lta4h Leukotriene A4 hydrolase in Xenopus tropicalis

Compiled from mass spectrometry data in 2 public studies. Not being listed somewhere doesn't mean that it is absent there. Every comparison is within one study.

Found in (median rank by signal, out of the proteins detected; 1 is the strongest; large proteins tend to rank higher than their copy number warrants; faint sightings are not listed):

* embryo: no. 120 of 1900 (1 study)
* back skin: no. 200 of 2100 (1 study)
* toe tip with claw: no. 650 of 2100 (1 study)
* toe tip: no. 760 of 2300 (1 study)

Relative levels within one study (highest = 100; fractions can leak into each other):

* back skin 100, toe tip with claw 19, toe tip 14

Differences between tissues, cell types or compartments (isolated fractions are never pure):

* clawless outer toe tips vs back skin, in Xenopus tropicalis: 7.3× lower (n=3)
* clawed inner toe tips vs back skin, in Xenopus tropicalis: 5.2× lower (n=3)